# Protein abundance in human MDA-MB-231 breast cancer cells carrying an empty vector (rows 1–448 of 4485)

MDA-MB-231 is a triple-negative human breast cancer cell line with a mesenchymal-like, highly invasive character. These cells carry a control vector and were the baseline for a study of the chemokine receptor CXCR4. Whole-cell protein extracts were digested with trypsin and measured by label-free LC-MS/MS.

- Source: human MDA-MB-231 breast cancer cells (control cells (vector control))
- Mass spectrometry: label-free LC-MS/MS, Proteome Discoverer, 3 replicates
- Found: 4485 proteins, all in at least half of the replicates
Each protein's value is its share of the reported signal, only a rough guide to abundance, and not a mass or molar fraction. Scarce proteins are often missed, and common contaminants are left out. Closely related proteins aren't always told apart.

- ACTB (Actin, cytoplasmic 1)  2.9%
- EEF1A1 (Elongation factor 1-alpha 1)  2.2%
- HSP90AB1 (Heat shock protein HSP 90-beta)  1.4%
- PLEC (Plectin)  1.2%
- HSPA8 (Heat shock cognate 71 kDa protein)  1.1%
- ENO1 (Alpha-enolase)  0.98%
- TUBA1A (Tubulin alpha-1A chain)  0.94%
- AHNAK (Neuroblast differentiation-associated protein AHNAK)  0.91%
- GAPDH (Glyceraldehyde-3-phosphate dehydrogenase)  0.84%
- ANXA2 (Annexin A2)  0.82%
- VIM (Vimentin)  0.8%
- YWHAZ (14-3-3 protein zeta/delta)  0.8%
- MYH9 (Myosin-9)  0.79%
- LDHA (L-lactate dehydrogenase A chain)  0.78%
- EEF2 (Elongation factor 2)  0.68%
- TUBB4B (Tubulin beta-4B chain)  0.65%
- CFL1 (Cofilin-1)  0.65%
- NPM1 (Nucleophosmin)  0.65%
- HSP90AA1 (Heat shock protein HSP 90-alpha)  0.63%
- LMNA (Prelamin-A/C)  0.55%
- PKM (Pyruvate kinase PKM)  0.54%
- FLNB (Filamin-B)  0.53%
- MSN (Moesin)  0.52%
- HSP90B1 (Endoplasmin)  0.49%
- H1-4 (Histone H1.4)  0.48%
- HSPA5 (Endoplasmic reticulum chaperone BiP)  0.48%
- ALDOA (Fructose-bisphosphate aldolase A)  0.46%
- HSPD1 (60 kDa heat shock protein, mitochondrial)  0.46%
- HNRNPM (Heterogeneous nuclear ribonucleoprotein M)  0.43%
- FLNA (Filamin-A)  0.42%
- DYNC1H1 (Cytoplasmic dynein 1 heavy chain 1)  0.38%
- PRDX1 (Peroxiredoxin-1)  0.37%
- TLN1 (Talin-1)  0.37%
- EEF1G (Elongation factor 1-gamma)  0.37%
- PGK1 (Phosphoglycerate kinase 1)  0.37%
- TKT (Transketolase)  0.37%
- PFN1 (Profilin-1)  0.34%
- DSP (Desmoplakin)  0.34%
- KRT8 (Keratin, type II cytoskeletal 8)  0.34%
- RPS3A (Small ribosomal subunit protein eS1)  0.34%
- PDIA3 (Protein disulfide-isomerase A3)  0.33%
- SLC25A6 (ADP/ATP translocase 3)  0.31%
- NCL (Nucleolin)  0.31%
- P4HB (Protein disulfide-isomerase)  0.3%
- YWHAB (14-3-3 protein beta/alpha)  0.3%
- STIP1 (Stress-induced-phosphoprotein 1)  0.3%
- TPI1 (Triosephosphate isomerase)  0.29%
- RPS4X (Small ribosomal subunit protein eS4, X isoform)  0.28%
- ANXA6 (Annexin A6)  0.28%
- ANXA5 (Annexin A5)  0.28%
- RPS27A (Ubiquitin-ribosomal protein eS31 fusion protein)  0.28%
- PPIA (Peptidyl-prolyl cis-trans isomerase A)  0.26%
- HSPA9 (Stress-70 protein, mitochondrial)  0.26%
- EIF5A (Eukaryotic translation initiation factor 5A-1)  0.25%
- TPM4 (Tropomyosin alpha-4 chain)  0.25%
- PTMA (Prothymosin alpha)  0.25%
- OPTN (Optineurin)  0.24%
- EIF4A1 (Eukaryotic initiation factor 4A-I)  0.24%
- PGAM1 (Phosphoglycerate mutase 1)  0.24%
- VCP (Transitional endoplasmic reticulum ATPase)  0.24%
- CCT8 (T-complex protein 1 subunit theta)  0.23%
- PPP1R18 (Phostensin)  0.23%
- HNRNPA2B1 (Heterogeneous nuclear ribonucleoproteins A2/B1)  0.23%
- EIF3A (Eukaryotic translation initiation factor 3 subunit A)  0.23%
- TALDO1 (Transaldolase)  0.23%
- EZR (Ezrin)  0.23%
- LDHB (L-lactate dehydrogenase B chain)  0.22%
- CANX (Calnexin)  0.22%
- HNRNPU (Heterogeneous nuclear ribonucleoprotein U)  0.22%
- FASN (Fatty acid synthase)  0.22%
- RPL3 (Large ribosomal subunit protein uL3)  0.22%
- PRKDC (DNA-dependent protein kinase catalytic subunit)  0.22%
- CLTC (Clathrin heavy chain 1)  0.21%
- CALR (Calreticulin)  0.21%
- ACLY (ATP-citrate synthase)  0.21%
- VCL (Vinculin)  0.21%
- WDR1 (WD repeat-containing protein 1)  0.2%
- STMN1 (Stathmin)  0.2%
- RPS19 (Small ribosomal subunit protein eS19)  0.19%
- AKAP17A (A-kinase anchor protein 17A)  0.19%
- HMGB1 (High mobility group protein B1)  0.19%
- S100A6 (Protein S100-A6)  0.19%
- HSPA4 (Heat shock 70 kDa protein 4)  0.19%
- YWHAE (14-3-3 protein epsilon)  0.18%
- GPI (Glucose-6-phosphate isomerase)  0.18%
- ANXA1 (Annexin A1)  0.18%
- RPS9 (Small ribosomal subunit protein uS4)  0.18%
- ATP1A1 (Sodium/potassium-transporting ATPase subunit alpha-1)  0.18%
- ACTN4 (Alpha-actinin-4)  0.18%
- SFPQ (Splicing factor, proline- and glutamine-rich)  0.18%
- HNRNPA1 (Heterogeneous nuclear ribonucleoprotein A1)  0.18%
- CAP1 (Adenylyl cyclase-associated protein 1)  0.18%
- RPN1 (Dolichyl-diphosphooligosaccharide--protein glycosyltransferase subunit 1)  0.18%
- RPL13 (Large ribosomal subunit protein eL13)  0.18%
- LMNB2 (Lamin-B2)  0.17%
- CSDE1 (Cold shock domain-containing protein E1)  0.17%
- TXN (Thioredoxin)  0.17%
- EIF2S1 (Eukaryotic translation initiation factor 2 subunit 1)  0.17%
- RPS3 (Small ribosomal subunit protein uS3)  0.17%
- ATP5F1A (ATP synthase F(1) complex subunit alpha, mitochondrial)  0.17%
- RPS5 (Small ribosomal subunit protein uS7)  0.17%
- RRBP1 (Ribosome-binding protein 1)  0.17%
- RPS18 (Small ribosomal subunit protein uS13)  0.17%
- NONO (Non-POU domain-containing octamer-binding protein)  0.17%
- SLC25A3 (Solute carrier family 25 member 3)  0.17%
- MTHFD1 (C-1-tetrahydrofolate synthase, cytoplasmic)  0.17%
- EEF1D (Elongation factor 1-delta)  0.17%
- TGM2 (Protein-glutamine gamma-glutamyltransferase 2)  0.16%
- DHX9 (ATP-dependent RNA helicase A)  0.16%
- TPT1 (Translationally-controlled tumor protein)  0.16%
- PDIA4 (Protein disulfide-isomerase A4)  0.16%
- SPTAN1 (Spectrin alpha chain, non-erythrocytic 1)  0.16%
- KRT19 (Keratin, type I cytoskeletal 19)  0.16%
- PREP (Prolyl endopeptidase)  0.16%
- SERBP1 (SERPINE1 mRNA-binding protein 1)  0.16%
- LASP1 (LIM and SH3 domain protein 1)  0.15%
- RPL5 (Large ribosomal subunit protein uL18)  0.15%
- RPL6 (Large ribosomal subunit protein eL6)  0.15%
- HSPA1B (Heat shock 70 kDa protein 1B)  0.15%
- PABPC1 (Polyadenylate-binding protein 1)  0.15%
- RPL4 (Large ribosomal subunit protein uL4)  0.15%
- RPL7A (Large ribosomal subunit protein eL8)  0.15%
- NME1 (Nucleoside diphosphate kinase A)  0.14%
- KRT18 (Keratin, type I cytoskeletal 18)  0.14%
- EIF4H (Eukaryotic translation initiation factor 4H)  0.14%
- RPL7 (Large ribosomal subunit protein uL30)  0.14%
- MKI67 (Proliferation marker protein Ki-67)  0.14%
- MMP14 (Matrix metalloproteinase-14)  0.14%
- RPL28 (Large ribosomal subunit protein eL28)  0.14%
- HSPE1 (10 kDa heat shock protein, mitochondrial)  0.14%
- RPL15 (Large ribosomal subunit protein eL15)  0.14%
- TPR (Nucleoprotein TPR)  0.14%
- CCT6A (T-complex protein 1 subunit zeta)  0.14%
- CCT4 (T-complex protein 1 subunit delta)  0.14%
- SPTBN1 (Spectrin beta chain, non-erythrocytic 1)  0.13%
- TUBB (Tubulin beta chain)  0.13%
- PFKP (ATP-dependent 6-phosphofructokinase, platelet type)  0.13%
- LMNB1 (Lamin-B1)  0.13%
- EIF4G1 (Eukaryotic translation initiation factor 4 gamma 1)  0.13%
- DDX5 (Probable ATP-dependent RNA helicase DDX5)  0.13%
- MDH2 (Malate dehydrogenase, mitochondrial)  0.13%
- RAN (GTP-binding nuclear protein Ran)  0.13%
- RPL8 (Large ribosomal subunit protein uL2)  0.13%
- RPS13 (Small ribosomal subunit protein uS15)  0.13%
- S100A4 (Protein S100-A4)  0.13%
- GANAB (Neutral alpha-glucosidase AB)  0.13%
- TAGLN2 (Transgelin-2)  0.13%
- BCLAF1 (Bcl-2-associated transcription factor 1)  0.13%
- MEMO1 (Protein MEMO1)  0.13%
- HNRNPK (Heterogeneous nuclear ribonucleoprotein K)  0.13%
- HNRNPD (Heterogeneous nuclear ribonucleoprotein D0)  0.13%
- CLIC1 (Chloride intracellular channel protein 1)  0.13%
- COG2 (Conserved oligomeric Golgi complex subunit 2)  0.13%
- RAB10 (Ras-related protein Rab-10)  0.13%
- KPNB1 (Importin subunit beta-1)  0.12%
- H4C1 (Histone H4)  0.12%
- PRPF8 (Pre-mRNA-processing-splicing factor 8)  0.12%
- LRPPRC (Leucine-rich PPR motif-containing protein, mitochondrial)  0.12%
- MYOF (Myoferlin)  0.12%
- PPIB (Peptidyl-prolyl cis-trans isomerase B)  0.12%
- LGALS1 (Galectin-1)  0.12%
- H2AC20 (Histone H2A type 2-C)  0.12%
- IQGAP1 (Ras GTPase-activating-like protein IQGAP1)  0.12%
- TARS1 (Threonine--tRNA ligase 1, cytoplasmic)  0.12%
- CDC37 (Hsp90 co-chaperone Cdc37)  0.12%
- MAP4 (Microtubule-associated protein 4)  0.12%
- RAB1A (Ras-related protein Rab-1A)  0.12%
- CSE1L (Exportin-2)  0.12%
- RPS2 (Small ribosomal subunit protein uS5)  0.12%
- UBA1 (Ubiquitin-like modifier-activating enzyme 1)  0.12%
- EFTUD2 (116 kDa U5 small nuclear ribonucleoprotein component)  0.11%
- PDCD6IP (Programmed cell death 6-interacting protein)  0.11%
- AHCY (Adenosylhomocysteinase)  0.11%
- PABPC4 (Polyadenylate-binding protein 4)  0.11%
- CKAP4 (Cytoskeleton-associated protein 4)  0.11%
- RPL19 (Large ribosomal subunit protein eL19)  0.11%
- RPL26 (Large ribosomal subunit protein uL24)  0.11%
- CCT2 (T-complex protein 1 subunit beta)  0.11%
- FIBP (Acidic fibroblast growth factor intracellular-binding protein)  0.11%
- PSMD2 (26S proteasome non-ATPase regulatory subunit 2)  0.11%
- RPL18A (Large ribosomal subunit protein eL20)  0.1%
- XRCC5 (X-ray repair cross-complementing protein 5)  0.1%
- RPS7 (Small ribosomal subunit protein eS7)  0.1%
- QNG1 (Queuosine 5'-phosphate N-glycosylase/hydrolase)  0.1%
- IMMT (MICOS complex subunit MIC60)  0.1%
- GCN1 (Stalled ribosome sensor GCN1)  0.1%
- PTBP1 (Polypyrimidine tract-binding protein 1)  0.1%
- NME2 (Nucleoside diphosphate kinase B)  0.1%
- PPP2R1A (Serine/threonine-protein phosphatase 2A 65 kDa regulatory subunit A alpha isoform)  0.1%
- PDHA1 (Pyruvate dehydrogenase E1 component subunit alpha, somatic form, mitochondrial)  0.1%
- ATP5F1B (ATP synthase F(1) complex subunit beta, mitochondrial)  0.099%
- CCT5 (T-complex protein 1 subunit epsilon)  0.098%
- ANXA3 (Annexin A3)  0.098%
- YBX1 (Y-box-binding protein 1)  0.098%
- MPST (3-mercaptopyruvate sulfurtransferase)  0.097%
- PAICS (Bifunctional phosphoribosylaminoimidazole carboxylase/phosphoribosylaminoimidazole succinocarboxamide synthetase)  0.096%
- BCAP31 (B-cell receptor-associated protein 31)  0.096%
- NUMA1 (Nuclear mitotic apparatus protein 1)  0.096%
- RPL31 (Large ribosomal subunit protein eL31)  0.096%
- HYOU1 (Hypoxia up-regulated protein 1)  0.095%
- DARS1 (Aspartate--tRNA ligase, cytoplasmic)  0.095%
- HSPB1 (Heat shock protein beta-1)  0.095%
- HDGFL2 (Hepatoma-derived growth factor-related protein 2)  0.095%
- PYGL (Glycogen phosphorylase, liver form)  0.095%
- NAMPT (Nicotinamide phosphoribosyltransferase)  0.095%
- CCT3 (T-complex protein 1 subunit gamma)  0.094%
- RPS11 (Small ribosomal subunit protein uS17)  0.094%
- RPS6 (Small ribosomal subunit protein eS6)  0.094%
- RPL18 (Large ribosomal subunit protein eL18)  0.094%
- SND1 (Staphylococcal nuclease domain-containing protein 1)  0.094%
- PPM1G (Protein phosphatase 1G)  0.093%
- ECPAS (Proteasome adapter and scaffold protein ECM29)  0.092%
- STOML2 (Stomatin-like protein 2, mitochondrial)  0.091%
- KTN1 (Kinectin)  0.091%
- MATR3 (Matrin-3)  0.091%
- NIBAN2 (Protein Niban 2)  0.091%
- TCP1 (T-complex protein 1 subunit alpha)  0.09%
- EHD1 (EH domain-containing protein 1)  0.089%
- GDI2 (Rab GDP dissociation inhibitor beta)  0.089%
- HNRNPH1 (Heterogeneous nuclear ribonucleoprotein H)  0.089%
- PA2G4 (Proliferation-associated protein 2G4)  0.088%
- HMGB2 (High mobility group protein B2)  0.087%
- GART (Trifunctional purine biosynthetic protein adenosine-3)  0.086%
- XRCC6 (X-ray repair cross-complementing protein 6)  0.086%
- RAB14 (Ras-related protein Rab-14)  0.086%
- PCNA (Proliferating cell nuclear antigen)  0.085%
- EPRS1 (Bifunctional glutamate/proline--tRNA ligase)  0.085%
- MACF1 (Microtubule-actin cross-linking factor 1, isoforms 1/2/3/4/5)  0.085%
- KRT7 (Keratin, type II cytoskeletal 7)  0.085%
- EIF3C (Eukaryotic translation initiation factor 3 subunit C)  0.085%
- SHMT2 (Serine hydroxymethyltransferase, mitochondrial)  0.084%
- CD44 (CD44 antigen)  0.084%
- RPS25 (Small ribosomal subunit protein eS25)  0.084%
- PCBP1 (Poly(rC)-binding protein 1)  0.083%
- CCT7 (T-complex protein 1 subunit eta)  0.082%
- RPS10 (Small ribosomal subunit protein eS10)  0.082%
- RPL13A (Large ribosomal subunit protein uL13)  0.082%
- COMT (Catechol O-methyltransferase)  0.081%
- RPL21 (Large ribosomal subunit protein eL21)  0.081%
- VAPA (Vesicle-associated membrane protein-associated protein A)  0.08%
- RPL11 (Large ribosomal subunit protein uL5)  0.08%
- PRKCSH (Glucosidase 2 subunit beta)  0.08%
- CACYBP (Calcyclin-binding protein)  0.079%
- MAPRE1 (Microtubule-associated protein RP/EB family member 1)  0.079%
- HSPH1 (Heat shock protein 105 kDa)  0.079%
- PHB2 (Prohibitin-2)  0.079%
- MARCKS (Myristoylated alanine-rich C-kinase substrate)  0.079%
- CALD1 (Caldesmon)  0.078%
- IMPDH2 (Inosine-5'-monophosphate dehydrogenase 2)  0.077%
- TFRC (Transferrin receptor protein 1)  0.077%
- RPLP0 (Large ribosomal subunit protein uL10)  0.077%
- SMC4 (Structural maintenance of chromosomes protein 4)  0.077%
- PSMC1 (26S proteasome regulatory subunit 4)  0.076%
- HLA-A (HLA class I histocompatibility antigen, A alpha chain)  0.076%
- PARK7 (Parkinson disease protein 7)  0.076%
- VDAC1 (Non-selective voltage-gated ion channel VDAC1)  0.075%
- RACK1 (Small ribosomal subunit protein RACK1)  0.075%
- RCN1 (Reticulocalbin-1)  0.074%
- RBMX (RNA-binding motif protein, X chromosome)  0.073%
- KIF5B (Kinesin-1 heavy chain)  0.073%
- YWHAG (14-3-3 protein gamma)  0.073%
- RPS8 (Small ribosomal subunit protein eS8)  0.073%
- EIF4B (Eukaryotic translation initiation factor 4B)  0.073%
- SDHA (Succinate dehydrogenase [ubiquinone] flavoprotein subunit, mitochondrial)  0.073%
- PLIN3 (Perilipin-3)  0.072%
- RPL23A (Large ribosomal subunit protein uL23)  0.072%
- ACTN1 (Alpha-actinin-1)  0.071%
- PSMD1 (26S proteasome non-ATPase regulatory subunit 1)  0.071%
- TMSB4X (Thymosin beta-4)  0.071%
- RPS16 (Small ribosomal subunit protein uS9)  0.071%
- CKAP5 (Cytoskeleton-associated protein 5)  0.071%
- CAND1 (Cullin-associated NEDD8-dissociated protein 1)  0.07%
- KHSRP (Far upstream element-binding protein 2)  0.07%
- MAP4K4 (Mitogen-activated protein kinase kinase kinase kinase 4)  0.07%
- EEF1B2 (Elongation factor 1-beta)  0.069%
- G6PD (Glucose-6-phosphate 1-dehydrogenase)  0.069%
- GLUD1 (Glutamate dehydrogenase 1, mitochondrial)  0.069%
- PGM1 (Phosphoglucomutase-1)  0.068%
- RPL34 (Large ribosomal subunit protein eL34)  0.068%
- H3-3A (Histone H3.3)  0.068%
- PSMD3 (26S proteasome non-ATPase regulatory subunit 3)  0.067%
- AHSA1 (Activator of 90 kDa heat shock protein ATPase homolog 1)  0.067%
- TXNRD1 (Thioredoxin reductase 1, cytoplasmic)  0.067%
- ACTC1 (Actin, alpha cardiac muscle 1)  0.067%
- SET (Protein SET)  0.067%
- HARS1 (Histidine--tRNA ligase, cytoplasmic)  0.066%
- BASP1 (Brain acid soluble protein 1)  0.066%
- PSMA3 (Proteasome subunit alpha type-3)  0.066%
- PARP1 (Poly [ADP-ribose] polymerase 1)  0.065%
- DDX3X (ATP-dependent RNA helicase DDX3X)  0.065%
- DYNC1I2 (Cytoplasmic dynein 1 intermediate chain 2)  0.065%
- BZW1 (eIF5-mimic protein 2)  0.065%
- GOT2 (Aspartate aminotransferase, mitochondrial)  0.065%
- RPSA (Small ribosomal subunit protein uS2)  0.065%
- RPL35A (Large ribosomal subunit protein eL33)  0.064%
- SLC25A24 (Mitochondrial adenyl nucleotide antiporter SLC25A24)  0.064%
- NOLC1 (Nucleolar and coiled-body phosphoprotein 1)  0.064%
- GARS1 (Glycine--tRNA ligase)  0.064%
- TBCA (Tubulin-specific chaperone A)  0.064%
- SF3B1 (Splicing factor 3B subunit 1)  0.064%
- ATP2A2 (Sarcoplasmic/endoplasmic reticulum calcium ATPase 2)  0.063%
- COTL1 (Coactosin-like protein)  0.063%
- ARHGDIA (Rho GDP-dissociation inhibitor 1)  0.062%
- LUC7L2 (Putative RNA-binding protein Luc7-like 2)  0.061%
- PRDX2 (Peroxiredoxin-2)  0.061%
- TOMM70 (Mitochondrial import receptor subunit TOM70)  0.061%
- ARCN1 (Coatomer subunit delta)  0.06%
- DDX21 (Nucleolar RNA helicase 2)  0.06%
- MAP1B (Microtubule-associated protein 1B)  0.06%
- TCOF1 (Treacle protein)  0.06%
- SRSF6 (Serine/arginine-rich splicing factor 6)  0.06%
- HUWE1 (E3 ubiquitin-protein ligase HUWE1)  0.059%
- RANBP2 (E3 SUMO-protein ligase RanBP2)  0.059%
- COPB1 (Coatomer subunit beta)  0.059%
- SNRNP70 (U1 small nuclear ribonucleoprotein 70 kDa)  0.059%
- HNRNPL (Heterogeneous nuclear ribonucleoprotein L)  0.059%
- VARS1 (Valine--tRNA ligase)  0.059%
- MYL6 (Myosin light polypeptide 6)  0.059%
- RPL23 (Large ribosomal subunit protein uL14)  0.059%
- RPL17 (Large ribosomal subunit protein uL22)  0.058%
- TOP1 (DNA topoisomerase 1)  0.058%
- FKBP4 (Peptidyl-prolyl cis-trans isomerase FKBP4)  0.058%
- CALU (Calumenin)  0.058%
- ITGB1 (Integrin beta-1)  0.058%
- ILF3 (Interleukin enhancer-binding factor 3)  0.058%
- RPL10 (Large ribosomal subunit protein uL16)  0.058%
- TUFM (Elongation factor Tu, mitochondrial)  0.057%
- CLTA (Clathrin light chain A)  0.057%
- PRPF6 (Pre-mRNA-processing factor 6)  0.057%
- RPS14 (Small ribosomal subunit protein uS11)  0.057%
- ACO2 (Aconitate hydratase, mitochondrial)  0.057%
- ITGA3 (Integrin alpha-3)  0.057%
- SYNCRIP (Heterogeneous nuclear ribonucleoprotein Q)  0.057%
- PRDX6 (Peroxiredoxin-6)  0.057%
- NUP107 (Nuclear pore complex protein Nup107)  0.057%
- TRIM28 (Transcription intermediary factor 1-beta)  0.056%
- IPO5 (Importin-5)  0.056%
- SEPTIN9 (Septin-9)  0.056%
- RPL30 (Large ribosomal subunit protein eL30)  0.056%
- PSMA1 (Proteasome subunit alpha type-1)  0.056%
- SSB (Lupus La protein)  0.056%
- SF3B2 (Splicing factor 3B subunit 2)  0.056%
- CTSD (Cathepsin D)  0.055%
- RPL10A (Large ribosomal subunit protein uL1)  0.055%
- TRAP1 (Heat shock protein 75 kDa, mitochondrial)  0.055%
- SMC2 (Structural maintenance of chromosomes protein 2)  0.055%
- GSN (Gelsolin)  0.055%
- EIF2S3 (Eukaryotic translation initiation factor 2 subunit 3)  0.055%
- CAV1 (Caveolin-1)  0.055%
- IQGAP3 (Ras GTPase-activating-like protein IQGAP3)  0.055%
- CTTN (Src substrate cortactin)  0.054%
- DHX15 (ATP-dependent RNA helicase DHX15)  0.054%
- SMS (Spermine synthase)  0.054%
- GAPVD1 (GTPase-activating protein and VPS9 domain-containing protein 1)  0.054%
- PDCD5 (Programmed cell death protein 5)  0.054%
- PLPBP (Pyridoxal phosphate homeostasis protein)  0.053%
- GLO1 (Lactoylglutathione lyase)  0.053%
- PRDX3 (Thioredoxin-dependent peroxide reductase, mitochondrial)  0.053%
- H1-0 (Histone H1.0)  0.053%
- MDH1 (Malate dehydrogenase, cytoplasmic)  0.053%
- CAPN2 (Calpain-2 catalytic subunit)  0.053%
- PHB1 (Prohibitin 1)  0.053%
- GSTO1 (Glutathione S-transferase omega-1)  0.053%
- POLR2B (DNA-directed RNA polymerase II subunit RPB2)  0.053%
- RPL27 (Large ribosomal subunit protein eL27)  0.053%
- RAB11B (Ras-related protein Rab-11B)  0.053%
- CPNE1 (Copine-1)  0.053%
- CORO1C (Coronin-1C)  0.053%
- AKR1B1 (Aldo-keto reductase family 1 member B1)  0.053%
- RPS23 (Small ribosomal subunit protein uS12)  0.053%
- LRRFIP1 (Leucine-rich repeat flightless-interacting protein 1)  0.053%
- EIF3B (Eukaryotic translation initiation factor 3 subunit B)  0.052%
- NUDC (Nuclear migration protein nudC)  0.052%
- ABCE1 (ATP-binding cassette sub-family E member 1)  0.052%
- COPG1 (Coatomer subunit gamma-1)  0.052%
- TAGLN (Transgelin)  0.051%
- SERPINH1 (Serpin H1)  0.051%
- TMPO (Lamina-associated polypeptide 2, isoform alpha)  0.051%
- ATP13A1 (Endoplasmic reticulum transmembrane helix translocase)  0.051%
- SRSF2 (Serine/arginine-rich splicing factor 2)  0.051%
- PDIA6 (Protein disulfide-isomerase A6)  0.051%
- RAD50 (DNA repair protein RAD50)  0.051%
- QARS1 (Glutamine--tRNA ligase)  0.051%
- PEBP1 (Phosphatidylethanolamine-binding protein 1)  0.051%
- CAD (Multifunctional protein CAD)  0.051%
- CAPG (Macrophage-capping protein)  0.051%
- NUP205 (Nuclear pore complex protein Nup205)  0.051%
- ALDH4A1 (Delta-1-pyrroline-5-carboxylate dehydrogenase, mitochondrial)  0.05%
- SNRNP200 (U5 small nuclear ribonucleoprotein 200 kDa helicase)  0.05%
- HADHA (Trifunctional enzyme subunit alpha, mitochondrial)  0.05%
- NPEPPS (Puromycin-sensitive aminopeptidase)  0.05%
- RRP12 (RRP12-like protein)  0.05%
- TPD52L2 (Tumor protein D54)  0.05%
- RPS15A (Small ribosomal subunit protein uS8)  0.05%
- SLC3A2 (Amino acid transporter heavy chain SLC3A2)  0.05%
- PSMC2 (26S proteasome regulatory subunit 7)  0.05%
- DDX27 (Probable ATP-dependent RNA helicase DDX27)  0.05%
- PGM2 (Phosphopentomutase)  0.049%
- PSMA2 (Proteasome subunit alpha type-2)  0.049%
- DEK (Protein DEK)  0.049%
- ACTR3 (Actin-related protein 3)  0.049%
- TPM3 (Tropomyosin alpha-3 chain)  0.049%
- CAPN1 (Calpain-1 catalytic subunit)  0.049%
- ALDH18A1 (Delta-1-pyrroline-5-carboxylate synthase)  0.049%
- CDK1 (Cyclin-dependent kinase 1)  0.049%
- CAVIN1 (Caveolae-associated protein 1)  0.048%
- GSTP1 (Glutathione S-transferase P)  0.048%
- HK1 (Hexokinase-1)  0.048%
- MYBBP1A (Myb-binding protein 1A)  0.048%
- DIAPH1 (Protein diaphanous homolog 1)  0.048%
- RDX (Radixin)  0.048%
- DDB1 (DNA damage-binding protein 1)  0.047%
- PSMD11 (26S proteasome non-ATPase regulatory subunit 11)  0.047%
- RPA1 (Replication protein A 70 kDa DNA-binding subunit)  0.047%
- EIF3L (Eukaryotic translation initiation factor 3 subunit L)  0.047%
- PRPF19 (Pre-mRNA-processing factor 19)  0.047%
- YWHAQ (14-3-3 protein theta)  0.047%
- ACAT1 (Acetyl-CoA acetyltransferase, mitochondrial)  0.047%
- PSMC3 (26S proteasome regulatory subunit 6A)  0.047%
- RPLP2 (Large ribosomal subunit protein P2)  0.047%
- TJP2 (Tight junction protein 2)  0.047%
- SEPTIN7 (Septin-7)  0.047%
- LAP3 (Cytosol aminopeptidase)  0.047%
- CCAR2 (Cell cycle and apoptosis regulator protein 2)  0.047%
- RAD23B (UV excision repair protein RAD23 homolog B)  0.046%
- CS (Citrate synthase, mitochondrial)  0.046%
- ARF1 (ADP-ribosylation factor 1)  0.046%
- SOD1 (Superoxide dismutase [Cu-Zn])  0.046%
- HMGB3 (High mobility group protein B3)  0.046%
- RBM14 (RNA-binding protein 14)  0.046%
- KARS1 (Lysine--tRNA ligase)  0.046%
- RPL14 (Large ribosomal subunit protein eL14)  0.046%
- RPL12 (Large ribosomal subunit protein uL11)  0.046%
- PSMC6 (26S proteasome regulatory subunit 10B)  0.045%
- YWHAH (14-3-3 protein eta)  0.045%
- RPL35 (Large ribosomal subunit protein uL29)  0.045%
- EIF4A3 (Eukaryotic initiation factor 4A-III)  0.045%
- NAA15 (N-alpha-acetyltransferase 15, NatA auxiliary subunit)  0.045%
- NAP1L1 (Nucleosome assembly protein 1-like 1)  0.045%
- PSMC4 (26S proteasome regulatory subunit 6B)  0.045%
- DDX6 (Probable ATP-dependent RNA helicase DDX6)  0.045%
- USP14 (Ubiquitin carboxyl-terminal hydrolase 14)  0.045%
- HINT2 (Adenosine 5'-monophosphoramidase HINT2)  0.045%
- WDHD1 (WD repeat and HMG-box DNA-binding protein 1)  0.045%
- SARNP (SAP domain-containing ribonucleoprotein)  0.045%
- ATP5PO (ATP synthase peripheral stalk subunit OSCP, mitochondrial)  0.045%
- G3BP1 (Ras GTPase-activating protein-binding protein 1)  0.045%
- SMC3 (Structural maintenance of chromosomes protein 3)  0.045%

The most abundant proteins are cytoskeletal and housekeeping proteins such as actin, elongation factor 1-alpha, HSP90 and glycolytic enzymes. Vimentin, plectin, AHNAK and filamins rank high, in keeping with this line's mesenchymal, migratory phenotype.